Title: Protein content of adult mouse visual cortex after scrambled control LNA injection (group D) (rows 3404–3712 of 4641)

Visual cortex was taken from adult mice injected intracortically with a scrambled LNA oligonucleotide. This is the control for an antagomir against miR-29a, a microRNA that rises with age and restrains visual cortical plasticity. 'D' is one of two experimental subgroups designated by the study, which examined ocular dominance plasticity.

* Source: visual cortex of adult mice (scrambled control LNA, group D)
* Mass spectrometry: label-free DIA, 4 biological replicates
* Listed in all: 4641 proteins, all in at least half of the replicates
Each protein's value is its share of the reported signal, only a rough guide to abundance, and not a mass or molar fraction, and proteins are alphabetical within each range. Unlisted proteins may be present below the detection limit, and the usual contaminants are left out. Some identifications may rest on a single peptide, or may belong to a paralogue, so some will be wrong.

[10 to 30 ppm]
gene,protein_id
Abhd11,Q8K4F5
Abhd17a,Q99JW1
Abhd17b,Q7M759
Abhd4,Q8VD66
Acbd3,Q8BMP6
Acot2,Q9QYR9
Acp2,P24638
Acsl5,Q8JZR0
Actl6b,Q99MR0
Adam10,O35598
Adck1,Q9D0L4
Adcy2,Q80TL1
Ago1,Q8CJG1
Akr1b8,P45377
Akt3,Q9WUA6
Alg5,Q9DB25
Alpl,P09242
Ankrd28,Q505D1
Ap3b1,Q9Z1T1
Ap3m1,Q9JKC8
Apba2,P98084
Arfgef1,G3X9K3
Arhgap21,Q6DFV3
Arih1,Q9Z1K5
Arvcf,P98203
Ate1,Q9Z2A5
Bcl11a,Q9QYE3
Bcl2l1,Q64373
Brinp2,Q6DFY8
Brinp3,Q499E0
Bud31,Q6PGH1
Bzw2,Q91VK1
C1ql3,Q9ESN4
Cad,B2RQC6
Camlg,P49070
Cars2,Q8BYM8
Casp3,P70677
Cast,P51125
Cav1,P49817
Ccdc127,Q3TC33
Ccdc25,Q78PG9
Ccdc51,Q3URS9
Ccdc92,Q8VDN4
Cd63,P41731
Cdc26,Q99JP4
Cdh10,P70408
Cdh11,P55288
Cdh8,P97291
Cdk16,Q04735
Cdk17,Q8K0D0
Cdk5r2,O35926
Cdkn1b,P46414
Chga,P26339
Ciao2b,Q9D187
Cldnd1,Q9CQX5
Clic1,Q9Z1Q5
Clint1,Q99KN9
Clpb,Q60649
Clvs2,Q8BG92
Cmip,Q9D486
Commd8,Q9CZG3
Coq7,P97478
Cox17,P56394
Cpm,Q80V42
Cpne8,Q9DC53
Cpne9,Q1RLL3
Cpsf6,Q6NVF9
Crbn,Q8C7D2
Creb1,Q01147
Csad,Q9DBE0
Csnk1d,Q9DC28
Csnk1g3,Q8C4X2
Ctsa,P16675
Ctss,O70370
Cyth1,Q9QX11
D3Ertd751e,Q8BGN2
Daglb,Q91WC9
Dars2,Q8BIP0
Ddc,O88533
Ddhd2,Q80Y98
Dennd11,Q3UHG7
Dgkq,Q6P5E8
Dhdh,Q9DBB8
Diaph1,O08808
Dmwd,Q08274
Dnajb12,Q9QYI4
Dnajc16,Q80TN4
Dnajc8,Q6NZB0
Dock4,P59764
Dpm1,O70152
Dpp9,Q8BVG4
Dtd2,Q8BHA3
Dusp14,Q9JLY7
Dzank1,Q8C008
Elp6,Q8BK75
Enpp4,Q8BTJ4
Enpp5,Q9EQG7
Eps15,P42567
Erg28,Q9ERY9
Erlin1,Q91X78
Etnk1,Q9D4V0
Fam210a,Q8BGY7
Fhit,O89106
Flnc,Q8VHX6
Flrt2,Q8BLU0
Fn1,P11276
Fundc1,Q9DB70
Fxr1,Q61584
Gabra2,P26048
Gabra3,P26049
Gapvd1,Q6PAR5
Gatc,Q8CBY0
Gdpgp1,Q3TLS3
Gfer,P56213
Gfra2,O08842
Glcci1,Q8K3I9
Glyr1,Q922P9
Gm2a,Q60648
Gmpr2,Q99L27
Gng11,P61953
Golga7,Q91W53
Golph3,Q9CRA5
Gosr2,O35166
Gpaa1,Q9WTK3
Gramd1b,Q80TI0
Grsf1,Q8C5Q4
Gtf2f2,Q8R0A0
H2-D1,P01899
H2ax,P27661
Hace1,Q3U0D9
Hdac4,Q6NZM9
Hddc2,Q3SXD3
Heatr5b,Q8C547
Hip1,Q8VD75
Htra1,Q9R118
Ids,Q08890
Ift22,Q9DAI2
Ighg1,P01868
Il1rapl1,P59823
Irgm1,Q60766
Isoc1,Q91V64
Jup,Q02257
Kcna4,Q61423
Kcnj11,Q61743
Kcnj4,P52189
Kdsr,Q6GV12
Lama2,Q60675
Lars2,Q8VDC0
Limd2,Q8BGB5
Lpcat1,Q3TFD2
Lrrtm2,Q8BGA3
Lrrtm3,Q8BZ81
Lrrtm4,Q80XG9
Lyrm7,Q9DA03
Macrod2,Q3UYG8
Mef2d,Q63943
Mfsd4a,Q6PDC8
Mipep,A6H611
Mmgt1,Q8K273
Mob1b/Mob1a,Q8BPB0
Mprip,P97434
Mpv17,P19258
Mri1,Q9CQT1
Mrpl16,Q99N93
Mrpl19,Q9D338
Mrpl32,Q9DCI9
Mrpl37,Q921S7
Mrpl39,Q9JKF7
Mrpl4,Q9DCU6
Mrpl44,Q9CY73
Mrpl46,Q9EQI8
Mrpl50,Q8VDT9
Mrpl53,Q9D1H8
Mrpl55,Q9CZ83
Mrps25,Q9D125
Mt1,P02802
Mta1,Q8K4B0
Mybbp1a,Q7TPV4
Mycbp,Q9EQS3
Naa50,Q6PGB6
Nasp,Q99MD9
Nkiras1,Q8CEC5
Nnt,Q61941
Nt5m,Q8VCE6
Ntaq1,Q80WB5
Nudcd1,Q6PIP5
Oxsm,Q9D404
P01631,P01631
Paox,Q8C0L6
Pcdha4/Pcdha9/Pcdha10,O88689
Pde12,Q3TIU4
Pex14,Q9R0A0
Pgm2,Q7TSV4
Pigs,Q6PD26
Pip4p1,Q3TWL2
Pisd,Q8BSF4
Pla2g15,Q8VEB4
Plcb3,P51432
Plch2,A2AP18
Plekha6,Q7TQG1
Plp2,Q9R1Q7
Plppr2,Q8VCY8
Pls1,Q3V0K9
Plxnd1,Q3UH93
Pnn,O35691
Podxl2,Q8CAE9
Poldip2,Q91VA6
Poldip3,Q8BG81
Porcn,Q9JJJ7
Ppm1b,P36993
Prkag1,O54950
Prkra,Q9WTX2
Prpf6,Q91YR7
Ptpre,P49446
Ptprg,Q05909
Pum1,Q80U78
Q9CYI0,Q9CYI0
Q9CYS6,Q9CYS6
Q9D7E4,Q9D7E4
Rab30,Q923S9
Rab9b,Q8BHH2
Rabac1,Q9Z0S9
Rabgap1l,A6H6A9
Rae1,Q8C570
Rbm25,B2RY56
Rbsn,Q80Y56
Retreg3,Q9CQV4
Rilpl1,Q9JJC6
Rims2,Q9EQZ7
Robo2,Q7TPD3
Rrm2b,Q6PEE3
Sacs,Q9JLC8
Sap18,O55128
Scarb2,O35114
Scg3,P47867
Scpep1,Q920A5
Sdc3,Q64519
Sdf2,Q9DCT5
Sdhaf2,Q8C6I2
Sec11a,Q9R0P6
Sec61a1,P61620
Selenom,Q8VHC3
Serpine2,Q07235
Shc3,Q61120
Shoc2,O88520
Slc22a23,Q3UHH2
Slc25a20,Q9Z2Z6
Slc39a12,Q5FWH7
Slc7a10,P63115
Slitrk1,Q810C1
Smpd1,Q04519
Smyd5,Q3TYX3
Snap23,O09044
Snw1,Q9CSN1
Sorcs2,Q9EPR5
Sorcs3,Q8VI51
Spcs1,Q9D958
Sphk2,Q9JIA7
Spock1,Q62288
Ssr3,Q9DCF9
Ssrp1,Q08943
Strada,Q3UUJ4
Sugp2,Q8CH09
Suox,Q8R086
Supt5h,O55201
Surf1,P09925
Synrg,Q5SV85
Syt17,Q920M7
Sytl2,Q99N50
Tacc2,Q9JJG0
Taok2,Q6ZQ29
Tbc1d15,Q9CXF4
Tbcel,Q8C5W3
Tcp11l1,Q8BTG3
Tenm2,Q9WTS5
Thoc3,Q8VE80
Thtpa,Q8JZL3
Thyn1,Q91YJ3
Tinagl1,Q99JR5
Tm9sf4,Q8BH24
Tmem119,Q8R138
Tmem222,Q8BVA2
Tmem43,Q9DBS1
Tmem9b,Q9JJR8
Tnc,Q80YX1
Tns3,Q5SSZ5
Tor1aip1,Q921T2
Tpd52l1,O54818
Ttl,P38585
Ttyh3,Q6P5F7
U2af1,Q9D883
Ubac1,Q8VDI7
Ube4b,Q9ES00
Ubxn4,Q8VCH8
Uqcc1,Q9CWU6
Uros,P51163
Usp4,P35123
Vps28,Q9D1C8
Vps33a,Q9D2N9
Vps33b,P59016
Vps35l,Q8BWQ6
Vps41,Q5KU39
Vti1a,O89116
Washc2,Q6PGL7
Wdr11,Q8K1X1
Wdr18,Q4VBE8
Zc3h15,Q3TIV5
Zfyve1,Q810J8
Zranb2,Q9R020